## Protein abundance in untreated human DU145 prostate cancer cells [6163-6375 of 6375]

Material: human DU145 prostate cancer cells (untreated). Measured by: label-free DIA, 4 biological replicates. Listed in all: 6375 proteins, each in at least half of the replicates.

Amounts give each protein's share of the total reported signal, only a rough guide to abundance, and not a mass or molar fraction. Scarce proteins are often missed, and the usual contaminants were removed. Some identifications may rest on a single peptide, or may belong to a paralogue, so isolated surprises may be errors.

ZYG11B: 2.2 ppm
RPUSD4: 2.2 ppm
CASKIN2: 2.2 ppm
USP42: 2.2 ppm
PRPF18: 2.2 ppm
PYCARD: 2.2 ppm
HDAC4: 2.2 ppm
FN1: 2.1 ppm
PLCB4: 2.1 ppm
PEX26: 2.1 ppm
RCN3: 2.1 ppm
MUL1: 2.1 ppm
METTL8: 2.1 ppm, detected in 3 of 4
ATXN1L: 2.1 ppm
TTC17: 2.1 ppm
RC3H1: 2.1 ppm
CLDN23: 2.1 ppm
PPP1R35: 2.1 ppm
TENT4A: 2.1 ppm
LRRC8C: 2.1 ppm, detected in 2 of 4
SMG6: 2.1 ppm, detected in 3 of 4
DHX33: 2.1 ppm
ZNF787: 2.1 ppm
DCAF6: 2.1 ppm
MAGI1: 2.1 ppm, detected in 2 of 4
LRRC41: 2 ppm
GPR108: 2 ppm
HNF1B: 2 ppm
COQ5: 2 ppm
EVI5: 2 ppm
SCML2: 2 ppm
CD74: 2 ppm
DPYSL5: 2 ppm, detected in 2 of 4
IFT46: 2 ppm
FAM219A: 2 ppm
HLA-E: 1.9 ppm
GPR180: 1.9 ppm
IRF5: 1.9 ppm
METTL15: 1.9 ppm
RAP2A: 1.9 ppm, detected in 3 of 4
RILPL1: 1.9 ppm
ITGB1BP1: 1.9 ppm
SDHAF4: 1.9 ppm
XPR1: 1.9 ppm
SERINC3: 1.9 ppm
FOXJ2: 1.9 ppm
GAS2L1: 1.9 ppm
C1orf174: 1.8 ppm
WDR20: 1.8 ppm
FANCA: 1.8 ppm, detected in 3 of 4
BPGM: 1.8 ppm
THEMIS2: 1.8 ppm
ARHGEF17: 1.8 ppm
GPRIN1: 1.8 ppm
POGLUT2: 1.8 ppm
OGFRL1: 1.8 ppm
RAB3A: 1.8 ppm
TROAP: 1.7 ppm
SMIM11: 1.7 ppm, detected in 3 of 4
KCNN4: 1.7 ppm
ATG101: 1.7 ppm, detected in 3 of 4
SMARCD3: 1.7 ppm
PXDN: 1.7 ppm
MAF1: 1.7 ppm
C6orf132: 1.7 ppm, detected in 2 of 4
EXO1: 1.6 ppm
ING1: 1.6 ppm, detected in 3 of 4
KANSL2: 1.6 ppm
DEPDC1: 1.6 ppm
REX1BD: 1.6 ppm
CRB3: 1.6 ppm
LCP1: 1.6 ppm, detected in 3 of 4
TMEM168: 1.6 ppm
ZBTB21: 1.6 ppm
TRIM38: 1.6 ppm
ZBTB1: 1.6 ppm
FAM118A: 1.6 ppm
TCEAL1: 1.6 ppm
MBLAC2: 1.5 ppm
LENG1: 1.5 ppm
ZNF277: 1.5 ppm
RNLS: 1.5 ppm
RND3: 1.5 ppm
FAAH: 1.5 ppm
KHDC4: 1.5 ppm
GPSM2: 1.5 ppm, detected in 3 of 4
PAK6: 1.5 ppm
TFDP3: 1.5 ppm, detected in 3 of 4
ACOT2: 1.5 ppm
CEP290: 1.5 ppm, detected in 2 of 4
OASL: 1.5 ppm
ASAP2: 1.5 ppm, detected in 2 of 4
FAM193A: 1.5 ppm
NKX2-1: 1.5 ppm
DYNLT1: 1.4 ppm
RAB2B: 1.4 ppm
CCDC91: 1.4 ppm
CINP: 1.4 ppm, detected in 2 of 4
ACAD10: 1.4 ppm, detected in 3 of 4
POLR1F: 1.4 ppm
C12orf57: 1.4 ppm, detected in 3 of 4
MCUB: 1.4 ppm
WDR24: 1.4 ppm
FAM120B: 1.3 ppm
PEX10: 1.3 ppm
LYZ: 1.3 ppm, detected in 2 of 4
R3HCC1L: 1.3 ppm
PPM1E: 1.3 ppm, detected in 3 of 4
YAF2: 1.3 ppm
IRS2: 1.3 ppm
SLC36A4: 1.3 ppm
PTEN: 1.3 ppm, detected in 2 of 4
ATP5MC1/ATP5MC3/ATP5MC2: 1.3 ppm
TIMM8B: 1.3 ppm
COBL: 1.3 ppm
ASB13: 1.3 ppm
ZDHHC12: 1.3 ppm
GOLGA8IP/GOLGA8O/GOLGA6L4/…: 1.3 ppm, detected in 2 of 4
CCDC82: 1.3 ppm
GPR39: 1.2 ppm
ZZZ3: 1.2 ppm
JADE1: 1.2 ppm
FCHSD1: 1.2 ppm, detected in 3 of 4
TPGS2: 1.2 ppm
MAGI3: 1.2 ppm
YY1AP1: 1.2 ppm
COQ7: 1.2 ppm
OSBPL6: 1.2 ppm, detected in 3 of 4
P3H3: 1.1 ppm, detected in 3 of 4
PODXL2: 1.1 ppm
KIAA0930: 1.1 ppm
TLK1: 1.1 ppm, detected in 3 of 4
BLOC1S6: 1.1 ppm, detected in 2 of 4
ERCC5: 1.1 ppm
STC1: 1.1 ppm, detected in 3 of 4
SLC29A2: 1.1 ppm, detected in 3 of 4
SHQ1: 1.1 ppm, detected in 3 of 4
PLCD1: 1.1 ppm, detected in 3 of 4
CCNT2: 1.1 ppm, detected in 3 of 4
RAD1: 1.1 ppm
MON1B: 1.1 ppm
MKRN1: 1.1 ppm
S100A14: 1 ppm, detected in 3 of 4
ZNF330: 1 ppm, detected in 2 of 4
CDC7: 1 ppm
TTYH3: 1 ppm, detected in 3 of 4
EVL: 1 ppm
GPX3: 1 ppm, detected in 3 of 4
MFSD12: 0.99 ppm
TBCK: 0.99 ppm
POLR3B: 0.97 ppm
COL1A1: 0.97 ppm, detected in 3 of 4
BCKDHB: 0.96 ppm, detected in 3 of 4
PSTPIP2: 0.96 ppm, detected in 2 of 4
GPCPD1: 0.94 ppm, detected in 2 of 4
EML5: 0.94 ppm, detected in 3 of 4
SUDS3: 0.94 ppm
PYROXD1: 0.93 ppm
BCDIN3D: 0.93 ppm
CST3: 0.92 ppm, detected in 2 of 4
GABPB1: 0.91 ppm
CEP72: 0.9 ppm
HMG20B: 0.89 ppm, detected in 3 of 4
VEZT: 0.88 ppm
NIPA2: 0.87 ppm, detected in 3 of 4
ATF7IP: 0.86 ppm
PMS2CL: 0.85 ppm
KANK1: 0.85 ppm, detected in 3 of 4
SETMAR: 0.84 ppm, detected in 2 of 4
DGKD: 0.84 ppm
CYB5R2: 0.83 ppm, detected in 3 of 4
LDHAL6B: 0.82 ppm, detected in 2 of 4
GRB7: 0.82 ppm
GRB10: 0.81 ppm
MGAT5B: 0.79 ppm
TBC1D22B: 0.78 ppm, detected in 2 of 4
TRIM44: 0.77 ppm
DCAF10: 0.77 ppm
SLC35A1: 0.76 ppm
PDE3B: 0.75 ppm
OCC1: 0.74 ppm
TMEM120B: 0.73 ppm, detected in 2 of 4
SNX16: 0.71 ppm
TNFAIP1: 0.71 ppm
SECISBP2: 0.71 ppm
MDFIC: 0.7 ppm
TRIM3: 0.68 ppm
RFWD3: 0.66 ppm
TMEM38B: 0.65 ppm
STK4: 0.64 ppm
OTUB2: 0.64 ppm, detected in 2 of 4
CHKB: 0.63 ppm
CDK17: 0.62 ppm, detected in 3 of 4
SIRT2: 0.62 ppm, detected in 2 of 4
DTL: 0.61 ppm, detected in 2 of 4
ST7: 0.57 ppm, detected in 3 of 4
SMPD2: 0.55 ppm
MLX: 0.51 ppm
ZNF148: 0.49 ppm, detected in 2 of 4
SLC25A36: 0.48 ppm
TOM1L2: 0.48 ppm, detected in 3 of 4
KANSL1: 0.45 ppm
STARD5: 0.45 ppm, detected in 2 of 4
MTCL2: 0.41 ppm
DGAT1: 0.36 ppm, detected in 2 of 4
DVL1/DVL1P1: 0.32 ppm, detected in 3 of 4
SPRY2: 0.25 ppm, detected in 2 of 4
GAS6: 0.24 ppm, detected in 2 of 4
ANKS6: 0.24 ppm, detected in 2 of 4
DVL3: 0.23 ppm, detected in 2 of 4
SNAP47: 0.11 ppm, detected in 2 of 4
SLC26A6: 0.11 ppm, detected in 2 of 4
NOL12: 0.092 ppm, detected in 2 of 4